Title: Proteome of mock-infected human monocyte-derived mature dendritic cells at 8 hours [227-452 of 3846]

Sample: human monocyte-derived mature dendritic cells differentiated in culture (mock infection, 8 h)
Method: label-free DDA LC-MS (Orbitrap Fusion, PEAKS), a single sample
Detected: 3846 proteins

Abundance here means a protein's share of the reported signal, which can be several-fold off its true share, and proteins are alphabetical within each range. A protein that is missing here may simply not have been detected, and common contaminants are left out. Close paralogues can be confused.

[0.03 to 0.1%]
ACAA2 3-ketoacyl-CoA thiolase, mitochondrial
ACADVL Very long-chain specific acyl-CoA dehydrogenase, mitochondrial
ACAT2 Acetyl-CoA acetyltransferase, cytosolic
ACLY ATP-citrate synthase
ACO2 Aconitate hydratase, mitochondrial
ACTBL2 Beta-actin-like protein 2
ACTN4 Alpha-actinin-4
AHCY Adenosylhomocysteinase
AK2 Adenylate kinase 2, mitochondrial
AKR1A1 Aldo-keto reductase family 1 member A1
ALDH1A2 Retinal dehydrogenase 2
ANP32B Acidic leucine-rich nuclear phosphoprotein 32 family member B
APEX1 DNA repair nuclease/redox regulator APEX1
APMAP Adipocyte plasma membrane-associated protein
APRT Adenine phosphoribosyltransferase
ARHGAP1 Rho GTPase-activating protein 1
ARHGAP25 Rho GTPase-activating protein 25
ARL6IP5 PRA1 family protein 3
ARL8B ADP-ribosylation factor-like protein 8B
ATL3 Atlastin-3
ATOX1 Copper transport protein ATOX1
ATP5PB ATP synthase peripheral stalk subunit b, mitochondrial
ATP5PD ATP synthase peripheral stalk subunit d, mitochondrial
ATP5PO ATP synthase peripheral stalk subunit OSCP, mitochondrial
ATP6V1B2 V-type proton ATPase subunit B, brain isoform
ATP6V1G1 V-type proton ATPase subunit G 1
BCAP31 B-cell receptor-associated protein 31
BLVRA Biliverdin reductase A
BSG Basigin
CACYBP Calcyclin-binding protein
CAD CAD protein
CAPN1 Calpain-1 catalytic subunit
CCL22 C-C motif chemokine 22
CCT2 T-complex protein 1 subunit beta
CCT5 T-complex protein 1 subunit epsilon
CCT6A T-complex protein 1 subunit zeta
CCT8 T-complex protein 1 subunit theta
CD40 Tumor necrosis factor receptor superfamily member 5
CDC37 Hsp90 co-chaperone Cdc37
CES1 Liver carboxylesterase 1
CHMP4B Charged multivesicular body protein 4b
CLIC2 Chloride intracellular channel protein 2
CLIC4 Chloride intracellular channel protein 4
CNDP2 Cytosolic non-specific dipeptidase
CNN2 Calponin
COMT Catechol O-methyltransferase
COPE Coatomer subunit epsilon
COPG1 Coatomer subunit gamma-1
COPZ1 Coatomer subunit zeta-1
CORO1B Coronin-1B
CORO1C Coronin-1C
COX4I1 Cytochrome c oxidase subunit 4 isoform 1, mitochondrial
COX5B Cytochrome c oxidase subunit 5B, mitochondrial
COX6B1 Cytochrome c oxidase subunit 6B1
CREG1 Protein CREG1
CS Citrate synthase
CTSZ Cathepsin Z
CYB5R3 NADH-cytochrome b5 reductase 3
DBNL Drebrin-like protein
DDT D-dopachrome decarboxylase
DECR1 2,4-dienoyl-CoA reductase [(3E)-enoyl-CoA-producing], mitochondrial
DYNC1H1 Cytoplasmic dynein 1 heavy chain 1
ECH1 Delta(3,5)-Delta(2,4)-dienoyl-CoA isomerase, mitochondrial
ECHS1 Enoyl-CoA hydratase, mitochondrial
EHD4 EH domain-containing protein 4
EIF4H Eukaryotic translation initiation factor 4H
ERAP2 Endoplasmic reticulum aminopeptidase 2
ESD S-formylglutathione hydrolase
EVL Ena/VASP-like protein
EWSR1 RNA-binding protein EWS
EZR Ezrin
FASN Fatty acid synthase
FDPS Farnesyl pyrophosphate synthase
FH Fumarate hydratase, mitochondrial
FKBP5 Peptidyl-prolyl cis-trans isomerase FKBP5
FNBP1 Formin-binding protein 1
FYCO1 FYVE and coiled-coil domain-containing protein 1
GDI1 Rab GDP dissociation inhibitor alpha
GLS Glutaminase kidney isoform, mitochondrial
GNG5 Guanine nucleotide-binding protein G(I)/G(S)/G(O) subunit gamma-5
GPX1 Glutathione peroxidase
GSR Glutathione reductase, mitochondrial
GSTK1 Glutathione S-transferase kappa 1
HADHB Trifunctional enzyme subunit beta, mitochondrial
HDGF Hepatoma-derived growth factor
HINT1 Adenosine 5'-monophosphoramidase HINT1
HLA-A HLA class I histocompatibility antigen, A alpha chain
HLA-DPB1 HLA class II histocompatibility antigen, DP beta 1 chain
HLA-DQA1 HLA class II histocompatibility antigen, DQ alpha 1 chain
HMGB2 High mobility group protein B2
HNRNPA0 Heterogeneous nuclear ribonucleoprotein A0
HNRNPF Heterogeneous nuclear ribonucleoprotein F
HNRNPH1 Heterogeneous nuclear ribonucleoprotein H
HNRNPM Heterogeneous nuclear ribonucleoprotein M
HNRNPR Heterogeneous nuclear ribonucleoprotein R
HSPA4 Heat shock 70 kDa protein 4
HSPE1 10 kDa heat shock protein, mitochondrial
ICAM1 Intercellular adhesion molecule 1
IDH2 Isocitrate dehydrogenase [NADP], mitochondrial
IL1RN Interleukin-1 receptor antagonist protein
ILF2 Interleukin enhancer-binding factor 2
IQGAP1 Ras GTPase-activating-like protein IQGAP1
ITGAX Integrin alpha-X
KARS1 Lysine--tRNA ligase
KPNB1 Importin subunit beta-1
LACTB Serine beta-lactamase-like protein LACTB, mitochondrial
LAMP1 Lysosome-associated membrane glycoprotein 1
LGALS9 Galectin-9
LMAN1 Protein ERGIC-53
LMNB1 Lamin-B1
LPXN Leupaxin
LTA4H Leukotriene A-4 hydrolase
M6PR Cation-dependent mannose-6-phosphate receptor
MACROH2A1 Core histone macro-H2A.1
MANF Mesencephalic astrocyte-derived neurotrophic factor
MAP2K1 Dual specificity mitogen-activated protein kinase kinase 1
MAPRE1 Microtubule-associated protein RP/EB family member 1
MNDA Myeloid cell nuclear differentiation antigen
MPO Myeloperoxidase
MTPN Myotrophin
MVP Major vault protein
MYO1G Unconventional myosin-Ig
NACA Nascent polypeptide-associated complex subunit alpha, muscle-specific form
NAGK N-acetyl-D-glucosamine kinase
NAMPT Nicotinamide phosphoribosyltransferase
NANS N-acetylneuraminate-9-phosphate synthase
NCL Nucleolin
NDUFS2 NADH dehydrogenase [ubiquinone] iron-sulfur protein 2, mitochondrial
NECAP2 Adaptin ear-binding coat-associated protein 2
NFKB1 Nuclear factor NF-kappa-B p105 subunit
NIBAN1 Protein Niban 1
NIPSNAP1 Protein NipSnap homolog 1
NME1-NME2 Nucleoside diphosphate kinase
NMES1 Normal mucosa of esophagus-specific gene 1 protein
NPM1 Nucleophosmin
NUTF2 Nuclear transport factor 2
OTUB1 Ubiquitin thioesterase OTUB1
PABPC1 Polyadenylate-binding protein
PAFAH1B1 Platelet-activating factor acetylhydrolase IB subunit beta
PAK2 Serine/threonine-protein kinase PAK 2
PALLD Palladin
PFKL ATP-dependent 6-phosphofructokinase, liver type
PGLS 6-phosphogluconolactonase
PLEC Plectin
PLIN3 Perilipin-3
PNP Purine nucleoside phosphorylase
PPA1 Inorganic pyrophosphatase
PPP1CA Serine/threonine-protein phosphatase PP1-alpha catalytic subunit
PPP1R7 Protein phosphatase 1 regulatory subunit 7
PPP2R1A Serine/threonine-protein phosphatase 2A 65 kDa regulatory subunit A alpha isoform
PSMA1 Proteasome subunit alpha type-1
PSMA2 Proteasome subunit alpha type
PSMA3 Proteasome subunit alpha type-3
PSMA4 Proteasome subunit alpha type-4
PSMA6 Proteasome subunit alpha type-6
PSMA7 Proteasome subunit alpha type-7
PSMB1 Proteasome subunit beta type-1
PSMB4 Proteasome subunit beta type-4
PSMB8 Proteasome subunit beta type-8
PTPN6 Tyrosine-protein phosphatase non-receptor type 6
RAB14 Ras-related protein Rab-14
RAB5C Ras-related protein Rab-5C
RAB8B Ras-related protein Rab-8B
REL Proto-oncogene c-Rel
RFTN1 Raftlin
RHOA Transforming protein RhoA
RNPEP Aminopeptidase B
RPL10A Large ribosomal subunit protein uL1
RPL11 Large ribosomal subunit protein uL5
RPL12 Large ribosomal subunit protein uL11
RPL13 Large ribosomal subunit protein eL13
RPL17 60S ribosomal protein L17
RPL18 60S ribosomal protein L18
RPL22 Large ribosomal subunit protein eL22
RPL23A Large ribosomal subunit protein uL23
RPL3 Large ribosomal subunit protein uL3
RPL5 Large ribosomal subunit protein uL18
RPL6 Large ribosomal subunit protein eL6
RPL7 Large ribosomal subunit protein uL30
RPL7A Large ribosomal subunit protein eL8
RPN1 Dolichyl-diphosphooligosaccharide--protein glycosyltransferase subunit 1
RPS12 Small ribosomal subunit protein eS12
RPS2 Small ribosomal subunit protein uS5
RPS20 Small ribosomal subunit protein uS10
RPS25 Small ribosomal subunit protein eS25
RPS28 Small ribosomal subunit protein eS28
RPS3A Small ribosomal subunit protein eS1
RPS8 Small ribosomal subunit protein eS8
S100A6 Protein S100-A6
SAMSN1 SAM domain-containing protein SAMSN-1
SEPTIN2 Septin-2
SEPTIN7 Septin-7
SERPINB9 Serpin B9
SFPQ Splicing factor, proline- and glutamine-rich
SNRPD3 Small nuclear ribonucleoprotein Sm D3
SOD1 Superoxide dismutase [Cu-Zn]
SQSTM1 Sequestosome-1
SRSF1 Serine/arginine-rich splicing factor 1
SRSF3 Serine/arginine-rich-splicing factor 3
ST13 Hsc70-interacting protein
STIP1 Stress-induced-phosphoprotein 1
STK4 Serine/threonine-protein kinase 4
STXBP2 Syntaxin-binding protein 2
SUMO3 Small ubiquitin-related modifier 3
TCP1 T-complex protein 1 subunit alpha
TMEM43 Transmembrane protein 43
TPP1 Tripeptidyl-peptidase 1
TPT1 Translationally-controlled tumor protein
TRIP10 Cdc42-interacting protein 4
TUBA1C Tubulin alpha-1C chain
TUBB6 Tubulin beta-6 chain
TUFM Elongation factor Tu, mitochondrial
TWF2 Twinfilin-2
TXNDC17 Thioredoxin domain-containing protein 17
TXNRD1 Thioredoxin reductase 1 cytoplasmic
UBE2D2 Ubiquitin-conjugating enzyme E2 D2
UBE2L3 Ubiquitin-conjugating enzyme E2 L3
UGP2 UTP--glucose-1-phosphate uridylyltransferase
UQCRC1 Cytochrome b-c1 complex subunit 1, mitochondrial
UQCRC2 Cytochrome b-c1 complex subunit 2, mitochondrial
VASP Vasodilator-stimulated phosphoprotein
VCL Vinculin
VPS35 Vacuolar protein sorting-associated protein 35
WAS Actin nucleation-promoting factor WAS
XRCC5 X-ray repair cross-complementing protein 5
XRCC6 X-ray repair cross-complementing protein 6